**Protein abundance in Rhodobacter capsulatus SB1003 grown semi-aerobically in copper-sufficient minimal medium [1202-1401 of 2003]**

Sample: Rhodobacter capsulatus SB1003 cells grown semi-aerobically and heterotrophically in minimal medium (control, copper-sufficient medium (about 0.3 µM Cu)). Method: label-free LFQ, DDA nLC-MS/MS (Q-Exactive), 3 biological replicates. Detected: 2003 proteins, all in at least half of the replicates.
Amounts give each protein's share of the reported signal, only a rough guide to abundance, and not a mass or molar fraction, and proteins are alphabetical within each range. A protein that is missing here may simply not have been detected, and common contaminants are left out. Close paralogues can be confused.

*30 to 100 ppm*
{"Gene": "addB", "Name": "D5AKG1_RHOCB Double-strand break repair protein AddB"}
{"Gene": "aroK", "Name": "D5AUG6_RHOCB Shikimate kinase"}
{"Gene": "atpI", "Name": "D5APD3_RHOCB ATP synthase F0, I subunit"}
{"Gene": "bchG", "Name": "Bacteriochlorophyll synthase 33 kDa chain"}
{"Gene": "betA", "Name": "D5AQ76_RHOCB Choline dehydrogenase"}
{"Gene": "bztC", "Name": "Glutamate/glutamine/aspartate/asparagine transport system permease protein BztC"}
{"Gene": "ccoI", "Name": "D5ARQ0_RHOCB Cytochrome c oxidase, Cbb3-type, biogenesis protein CcoI"}
{"Gene": "cheB1", "Name": "D5ASL3_RHOCB Chemotaxis response regulator protein-glutamate methylesterase"}
{"Gene": "chvG", "Name": "D5AP59_RHOCB Histidine kinase"}
{"Gene": "coaD", "Name": "D5ATM3_RHOCB Phosphopantetheine adenylyltransferase"}
{"Gene": "cpaB", "Name": "D5AMX7_RHOCB Flp pilus assembly protein CpaB"}
{"Gene": "cvpA", "Name": "D5ATM6_RHOCB Colicin V production protein"}
{"Gene": "dapF", "Name": "D5ASV9_RHOCB Diaminopimelate epimerase"}
{"Gene": "ddl", "Name": "D5AQ01_RHOCB D-alanine--D-alanine ligase"}
{"Gene": "dgt", "Name": "D5ALJ3_RHOCB Deoxyguanosinetriphosphate triphosphohydrolase-like protein"}
{"Gene": "dnaA", "Name": "D5AUY7_RHOCB Chromosomal replication initiator protein DnaA"}
{"Gene": "dnaG", "Name": "D5AQJ0_RHOCB DNA primase"}
{"Gene": "dtd", "Name": "D5AMG8_RHOCB D-aminoacyl-tRNA deacylase"}
{"Gene": "dut", "Name": "D5AMT1_RHOCB Deoxyuridine 5-triphosphate nucleotidohydrolase"}
{"Gene": "efeU", "Name": "D5AQK0_RHOCB Ferrous iron permease EfeU"}
{"Gene": "fadH", "Name": "D5ASS2_RHOCB 2,4-dienoyl-CoA reductase (NADPH)"}
{"Gene": "fliL2", "Name": "D5ASZ5_RHOCB Flagellar basal body-associated protein FliL-2"}
{"Gene": "folE2", "Name": "D5ATE9_RHOCB GTP cyclohydrolase FolE2"}
{"Gene": "fruA", "Name": "D5AMJ5_RHOCB PTS system, fructose-specific EIIBC component"}
{"Gene": "galE", "Name": "D5AKP7_RHOCB UDP-glucose 4-epimerase"}
{"Gene": "galM", "Name": "D5ARL9_RHOCB Aldose 1-epimerase"}
{"Gene": "gidB", "Name": "D5AKI5_RHOCB Ribosomal RNA small subunit methyltransferase G"}
{"Gene": "glk", "Name": "D5AU74_RHOCB Glucokinase"}
{"Gene": "glpK2", "Name": "D5ARC1_RHOCB Glycerol kinase"}
{"Gene": "gne", "Name": "D5AUP1_RHOCB UDP-GlcNAc 4-epimerase"}
{"Gene": "gph2", "Name": "D5ATF8_RHOCB Phosphoglycolate phosphatase-2"}
{"Gene": "hisC2", "Name": "D5AQP2_RHOCB Histidinol-phosphate aminotransferase-2"}
{"Gene": "hsdR1", "Name": "D5AQR0_RHOCB Type I restriction-modification system RcaSBIP, R subunit"}
{"Gene": "hupC", "Name": "D5APG2_RHOCB Hydrogenase, cytochrome b subunit"}
{"Gene": "hutH", "Name": "D5AR26_RHOCB Histidine ammonia-lyase"}
{"Gene": "iscS", "Name": "D5AUI8_RHOCB Cysteine desulfurase"}
{"Gene": "ispE", "Name": "D5AMY7_RHOCB 4-diphosphocytidyl-2-C-methyl-D-erythritol kinase"}
{"Gene": "kdsB", "Name": "D5AKP9_RHOCB 3-deoxy-manno-octulosonate cytidylyltransferase"}
{"Gene": "kup", "Name": "D5ANL6_RHOCB Probable potassium transport system protein kup"}
{"Gene": "lexA", "Name": "D5ALN0_RHOCB LexA repressor"}
{"Gene": "lnt", "Name": "D5ARK6_RHOCB Apolipoprotein N-acyltransferase"}
{"Gene": "lptD", "Name": "D5AND2_RHOCB LPS-assembly protein LptD"}
{"Gene": "lpxK", "Name": "D5ALD8_RHOCB Tetraacyldisaccharide 4-kinase"}
{"Gene": "lspL2", "Name": "D5AUQ7_RHOCB UDP-glucuronate 5-epimerase-2"}
{"Gene": "macB", "Name": "D5AM52_RHOCB Macrolide export ATP-binding/permease protein MacB"}
{"Gene": "maf", "Name": "D5AMK3_RHOCB Maf-like protein RCAP_rcc02549"}
{"Gene": "mcl1", "Name": "L-malyl-CoA/beta-methylmalyl-CoA lyase"}
{"Gene": "mdoH", "Name": "D5AM68_RHOCB Glucans biosynthesis glucosyltransferase H"}
{"Gene": "mgtE", "Name": "D5AQ55_RHOCB Magnesium transporter MgtE"}
{"Gene": "mogA", "Name": "D5ALB8_RHOCB Molybdopterin biosynthesis mog protein"}
{"Gene": "mraW", "Name": "D5ALQ1_RHOCB Ribosomal RNA small subunit methyltransferase H"}
{"Gene": "msrB2", "Name": "D5ASW0_RHOCB Peptide methionine sulfoxide reductase MsrB"}
{"Gene": "nnrD", "Name": "D5ATX7_RHOCB ADP-dependent (S)-NAD(P)H-hydrate dehydratase"}
{"Gene": "nuoM", "Name": "D5ATJ2_RHOCB NADH-quinone oxidoreductase, M subunit"}
{"Gene": "paaK", "Name": "D5ASR6_RHOCB Phenylacetate--CoA ligase"}
{"Gene": "pdxA", "Name": "D5AND0_RHOCB 4-hydroxythreonine-4-phosphate dehydrogenase"}
{"Gene": "pepA", "Name": "D5AND5_RHOCB Probable cytosol aminopeptidase"}
{"Gene": "petR", "Name": "Protein PetR"}
{"Gene": "phnA", "Name": "D5AQ57_RHOCB Protein PhnA"}
{"Gene": "pldB", "Name": "D5AP20_RHOCB Lysophospholipase L2"}
{"Gene": "pncA", "Name": "D5ASV1_RHOCB Pyrazinamidase/nicotinamidase"}
{"Gene": "pncB", "Name": "D5ASV2_RHOCB Nicotinate phosphoribosyltransferase"}
{"Gene": "potG2", "Name": "D5AKS3_RHOCB Spermidine/putrescine import ATP-binding protein PotA"}
{"Gene": "potI1", "Name": "D5ASB2_RHOCB Polyamine ABC transporter, permease protein PotI-1"}
{"Gene": "proB", "Name": "D5AL35_RHOCB Glutamate 5-kinase"}
{"Gene": "pstA", "Name": "D5ASY4_RHOCB Phosphate ABC transporter, permease protein PstA"}
{"Gene": "putA", "Name": "D5AN87_RHOCB Bifunctional protein PutA"}
{"Gene": "RCAP_rcc00040", "Name": "D5AKG3_RHOCB Aminoglycoside phosphotransferase"}
{"Gene": "RCAP_rcc00042", "Name": "D5AKG5_RHOCB PAS/PAC sensor domain protein"}
{"Gene": "RCAP_rcc00120", "Name": "Nodulation protein NodH"}
{"Gene": "RCAP_rcc00180", "Name": "D5AL89_RHOCB Hpt domain protein"}
{"Gene": "RCAP_rcc00186", "Name": "D5AL95_RHOCB Hydrolase, NUDIX family"}
{"Gene": "RCAP_rcc00191", "Name": "D5ALA0_RHOCB tRNA (Uracil-5-)-methyltransferase family protein"}
{"Gene": "RCAP_rcc00233", "Name": "D5ALE2_RHOCB AFG1-like ATPase family protein"}
{"Gene": "RCAP_rcc00242", "Name": "Cytokinin riboside 5'-monophosphate phosphoribohydrolase"}
{"Gene": "RCAP_rcc00245", "Name": "Type II secretory pathway, component PulF"}
{"Gene": "RCAP_rcc00252", "Name": "D5ALG1_RHOCB NAD-dependent epimerase/dehydratase family protein"}
{"Gene": "RCAP_rcc00256", "Name": "D5ALG5_RHOCB Lipoprotein, putative"}
{"Gene": "RCAP_rcc00264", "Name": "DUF3775 domain-containing protein"}
{"Gene": "RCAP_rcc00369", "Name": "D5AM64_RHOCB Acetyltransferase, GNAT family"}
{"Gene": "RCAP_rcc00412", "Name": "D5AMN8_RHOCB Arylformamidase"}
{"Gene": "RCAP_rcc00424", "Name": "DUF6455 domain-containing protein"}
{"Gene": "RCAP_rcc00437", "Name": "D5AMR3_RHOCB Hydrolase, alpha/beta fold family"}
{"Gene": "RCAP_rcc00472", "Name": "D5AMU8_RHOCB Thioesterase superfamily protein"}
{"Gene": "RCAP_rcc00474", "Name": "D5AMV0_RHOCB Transcriptional regulator, MerR family"}
{"Gene": "RCAP_rcc00504", "Name": "D5AMY0_RHOCB ATPase, PP-loop family"}
{"Gene": "RCAP_rcc00618", "Name": "D5ANM9_RHOCB ABC transporter, ATP-binding/permease protein"}
{"Gene": "RCAP_rcc00643", "Name": "D5ANQ4_RHOCB Diguanylate cyclase/phosphodiesterase with PAS/PAC sensor"}
{"Gene": "RCAP_rcc00646", "Name": "D5ANQ7_RHOCB Acetyltransferase, GNAT family"}
{"Gene": "RCAP_rcc00784", "Name": "D5APH7_RHOCB Conserved domain protein"}
{"Gene": "RCAP_rcc00794", "Name": "D5API7_RHOCB SlyX family protein"}
{"Gene": "RCAP_rcc00838", "Name": "D5AQ16_RHOCB DnaJ domain protein"}
{"Gene": "RCAP_rcc00872", "Name": "D5AQ50_RHOCB Alcohol dehydrogenase, zinc-binding domain protein"}
{"Gene": "RCAP_rcc00882", "Name": "D5AQ60_RHOCB Divalent ion symporter"}
{"Gene": "RCAP_rcc00902", "Name": "D5AQ80_RHOCB Transcriptional regulator, XRE family"}
{"Gene": "RCAP_rcc00907", "Name": "Acetolactate synthase"}
{"Gene": "RCAP_rcc00909", "Name": "Uncharacterized protein"}
{"Gene": "RCAP_rcc01067", "Name": "Uncharacterized protein"}
{"Gene": "RCAP_rcc01080", "Name": "Uncharacterized protein"}
{"Gene": "RCAP_rcc01082", "Name": "D5AR36_RHOCB Glycosyl transferase, group 1"}
{"Gene": "RCAP_rcc01086", "Name": "D5ARH5_RHOCB Glycosyl transferase, family 2/group 1"}
{"Gene": "RCAP_rcc01107", "Name": "Uncharacterized protein"}
{"Gene": "RCAP_rcc01116", "Name": "D5ARK3_RHOCB PhoH family protein"}
{"Gene": "RCAP_rcc01273", "Name": "CRISPR type III-associated protein domain-containing protein"}
{"Gene": "RCAP_rcc01274", "Name": "D5ASD8_RHOCB CRISPR-associated protein, RAMP family"}
{"Gene": "RCAP_rcc01302", "Name": "D5ASG3_RHOCB CRISPR-associated protein, Csd1 family"}
{"Gene": "RCAP_rcc01350", "Name": "Uncharacterized protein"}
{"Gene": "RCAP_rcc01453", "Name": "D5AT91_RHOCB Transcriptional regulator, ArsR family"}
{"Gene": "RCAP_rcc01478", "Name": "D5ATB6_RHOCB NADH ubiquinone oxidoreductase subunit, CIA30 family"}
{"Gene": "RCAP_rcc01514", "Name": "D5ATH0_RHOCB Glutathione S-transferase family protein"}
{"Gene": "RCAP_rcc01606", "Name": "D5ATR2_RHOCB tRNA/rRNA methyltransferase, SpoU family"}
{"Gene": "RCAP_rcc01608", "Name": "D5ATR4_RHOCB Cytochrome c oxidase assembly protein"}
{"Gene": "RCAP_rcc01613", "Name": "DUF2927 domain-containing protein"}
{"Gene": "RCAP_rcc01642", "Name": "Uncharacterized protein"}
{"Gene": "RCAP_rcc01667", "Name": "D5ATX3_RHOCB Methyl-accepting chemotaxis sensory transducer"}
{"Gene": "RCAP_rcc01668", "Name": "Iron-sulfur cluster assembly scaffold protein"}
{"Gene": "RCAP_rcc01722", "Name": "D5AU28_RHOCB Transcriptional regulator, BadM/Rrf2 family"}
{"Gene": "RCAP_rcc01732", "Name": "SCP2 domain-containing protein"}
{"Gene": "RCAP_rcc01750", "Name": "Sulfotransferase family protein"}
{"Gene": "RCAP_rcc01761", "Name": "Uncharacterized protein"}
{"Gene": "RCAP_rcc01813", "Name": "D5AUB9_RHOCB AMP-dependent synthetase and ligase family protein"}
{"Gene": "RCAP_rcc01945", "Name": "D5AUQ0_RHOCB Glycosyl transferase, group 1"}
{"Gene": "RCAP_rcc02021", "Name": "D5AUX6_RHOCB Transcriptional regulator, DeoR family"}
{"Gene": "RCAP_rcc02068", "Name": "D5AV30_RHOCB Ice nucleation protein repeat family protein"}
{"Gene": "RCAP_rcc02070", "Name": "D5AV32_RHOCB Transcriptional regulator, ArsR family/protein tyrosine phosphatase"}
{"Gene": "RCAP_rcc02123", "Name": "CBS domain-containing protein"}
{"Gene": "RCAP_rcc02151", "Name": "D5AV99_RHOCB Methyl-accepting chemotaxis sensory transducer"}
{"Gene": "RCAP_rcc02188", "Name": "D5AKS8_RHOCB Diguanylate cyclase/phosphodiesterase with PAS/PAC sensor"}
{"Gene": "RCAP_rcc02288", "Name": "Uncharacterized protein"}
{"Gene": "RCAP_rcc02306", "Name": "D5AL46_RHOCB LysM domain protein"}
{"Gene": "RCAP_rcc02343", "Name": "Ribbon-helix-helix protein, CopG family"}
{"Gene": "RCAP_rcc02423", "Name": "D5ALU2_RHOCB ABC transporter, permease/ATP-binding protein"}
{"Gene": "RCAP_rcc02491", "Name": "D5AME5_RHOCB Transcriptional regulator, GntR family"}
{"Gene": "RCAP_rcc02496", "Name": "D5AMF0_RHOCB Glycosyl transferase, group 1"}
{"Gene": "RCAP_rcc02503", "Name": "SRPBCC family protein"}
{"Gene": "RCAP_rcc02510", "Name": "D5AMG4_RHOCB Lipoprotein, putative"}
{"Gene": "RCAP_rcc02524", "Name": "D5AMH8_RHOCB Pyrimidine ABC transporter, ATP-binding protein"}
{"Gene": "RCAP_rcc02605", "Name": "DUF2155 domain-containing protein"}
{"Gene": "RCAP_rcc02606", "Name": "D5AN46_RHOCB Mammalian cell entry related domain protein"}
{"Gene": "RCAP_rcc02632", "Name": "D5AN72_RHOCB HAD-superfamily hydrolase, subfamily IA, variant 1"}
{"Gene": "RCAP_rcc02652", "Name": "D5AN92_RHOCB RbsD/FucU transport protein family"}
{"Gene": "RCAP_rcc02663", "Name": "D5ANA3_RHOCB Transcriptional regulator, DeoR family"}
{"Gene": "RCAP_rcc02771", "Name": "D5ANZ5_RHOCB Transcriptional regulator, TetR family"}
{"Gene": "RCAP_rcc02782", "Name": "D5AP06_RHOCB Aminotransferase, DegT/DnrJ/EryC1/StrS family"}
{"Gene": "RCAP_rcc02833", "Name": "D5AP57_RHOCB UPF0042 nucleotide-binding protein RCAP_rcc02833"}
{"Gene": "RCAP_rcc02880", "Name": "D5APP0_RHOCB Monosacharide ABC transporter, ATP-binding protein"}
{"Gene": "RCAP_rcc02928", "Name": "D5APT6_RHOCB Transcriptional regulator, XRE family"}
{"Gene": "RCAP_rcc02936", "Name": "HTH cro/C1-type domain-containing protein"}
{"Gene": "RCAP_rcc02952", "Name": "D5APW0_RHOCB Conserved domain protein"}
{"Gene": "RCAP_rcc02961", "Name": "D5APW9_RHOCB Glycosyl transferase, family 25"}
{"Gene": "RCAP_rcc02962", "Name": "D5APX0_RHOCB Rhamnan synthesis protein F family"}
{"Gene": "RCAP_rcc02965", "Name": "D5APX3_RHOCB Oxidoreductase family, NAD-binding Rossmann fold protein"}
{"Gene": "RCAP_rcc02967", "Name": "D5APX5_RHOCB Cytidylyltransferase family protein"}
{"Gene": "RCAP_rcc02990", "Name": "D5AQC8_RHOCB Cys-tRNA(Pro)/Cys-tRNA(Cys) deacylase"}
{"Gene": "RCAP_rcc03004", "Name": "D5AQE2_RHOCB Transcriptional regulator, DeoR family"}
{"Gene": "RCAP_rcc03029", "Name": "Lnb N-terminal periplasmic domain-containing protein"}
{"Gene": "RCAP_rcc03089", "Name": "D5AQM4_RHOCB Glycosyl transferase, group 1"}
{"Gene": "RCAP_rcc03093", "Name": "D5AQM8_RHOCB D-2-hydroxyglutarate dehydrogenase"}
{"Gene": "RCAP_rcc03095", "Name": "D5AQN0_RHOCB Peptidase, M16 family"}
{"Gene": "RCAP_rcc03109", "Name": "D5AQP4_RHOCB Serine--glyoxylate aminotransferase/alanine--glyoxylate aminotransferase/serine--pyruvate aminotransferase"}
{"Gene": "RCAP_rcc03110", "Name": "D5AQP5_RHOCB ABC transporter, ATP-binding/permease protein"}
{"Gene": "RCAP_rcc03131", "Name": "DUF3108 domain-containing protein"}
{"Gene": "RCAP_rcc03167", "Name": "Cell division protein FtsX"}
{"Gene": "RCAP_rcc03177", "Name": "D5AR96_RHOCB EAL domain protein"}
{"Gene": "RCAP_rcc03201", "Name": "Uncharacterized protein"}
{"Gene": "RCAP_rcc03220", "Name": "TIGR01620 family protein"}
{"Gene": "RCAP_rcc03228", "Name": "D5ARE7_RHOCB Universal stress family protein"}
{"Gene": "RCAP_rcc03281", "Name": "D5ARY3_RHOCB Peroxiredoxin"}
{"Gene": "RCAP_rcc03297", "Name": "D5ARZ9_RHOCB Glycine betaine/L-proline ABC transporter, periplasmic glycine betaine/L-proline-binding protein"}
{"Gene": "RCAP_rcc03306", "Name": "D5AS08_RHOCB Acyl-CoA dehydrogenase, medium-chain specific"}
{"Gene": "RCAP_rcc03322", "Name": "D5AS24_RHOCB GAF domain protein"}
{"Gene": "RCAP_rcc03326", "Name": "D5AS28_RHOCB Lipoprotein, putative"}
{"Gene": "RCAP_rcc03330", "Name": "D5AS32_RHOCB Amidase family protein"}
{"Gene": "RCAP_rcc03377", "Name": "Uncharacterized protein"}
{"Gene": "RCAP_rcc03388", "Name": "D5ASM1_RHOCB Penicillin-binding protein, 1A family"}
{"Gene": "RCAP_rcc03424", "Name": "D5ASQ7_RHOCB Two component transcriptional regulator, winged helix family"}
{"Gene": "RCAP_rcc03425", "Name": "D5ASQ8_RHOCB Sensor histidine kinase/response regulator receiver protein"}
{"Gene": "RCAP_rcc03452", "Name": "D5AST5_RHOCB Sensor histidine kinase/response regulator receiver protein"}
{"Gene": "RCAP_rcc03505", "Name": "EVE domain-containing protein"}
{"Gene": "repB", "Name": "D5AVN5_RHOCB Plasmid partitioning protein RepB"}
{"Gene": "rhlE", "Name": "D5AMG9_RHOCB ATP-dependent RNA helicase RhlE"}
{"Gene": "ribF", "Name": "D5AV43_RHOCB Riboflavin biosynthesis protein"}
{"Gene": "rimM", "Name": "D5AM61_RHOCB Ribosome maturation factor RimM"}
{"Gene": "rpoE", "Name": "D5AP92_RHOCB RNA polymerase sigma-24 factor"}
{"Gene": "rpoH2", "Name": "D5AP35_RHOCB RNA polymerase sigma factor RpoH"}
{"Gene": "rsfS", "Name": "D5AKK2_RHOCB Ribosomal silencing factor RsfS"}
{"Gene": "rsmI", "Name": "D5AMU0_RHOCB Ribosomal RNA small subunit methyltransferase I"}
{"Gene": "selD", "Name": "D5AN89_RHOCB Selenide, water dikinase"}
{"Gene": "senC", "Name": "Protein SenC"}
{"Gene": "sqr", "Name": "D5APH8_RHOCB Sulfide:quinone oxidoreductase"}
{"Gene": "sufE", "Name": "D5ATF3_RHOCB Cysteine desulfuration protein SufE"}
{"Gene": "tktB", "Name": "D5AN94_RHOCB Transketolase, C-terminal subunit"}
{"Gene": "tmk", "Name": "D5ASB7_RHOCB Thymidylate kinase"}
{"Gene": "tolA", "Name": "D5ARB6_RHOCB TolA protein"}
{"Gene": "trmB", "Name": "D5ARK8_RHOCB tRNA (guanine-N(7)-)-methyltransferase"}
{"Gene": "ubiX", "Name": "D5AU40_RHOCB 3-octaprenyl-4-hydroxybenzoate carboxy-lyase"}
{"Gene": "ugpQ", "Name": "D5ASP8_RHOCB Glycerophosphoryl diester phosphodiesterase"}
{"Gene": "xerD", "Name": "D5AUG8_RHOCB Tyrosine recombinase XerC"}
{"Gene": "zntA1", "Name": "D5AV26_RHOCB Heavy metal translocating P-type ATPase-1"}
{"Gene": "zntA2", "Name": "D5AKT0_RHOCB Heavy metal translocating P-type ATPase-2"}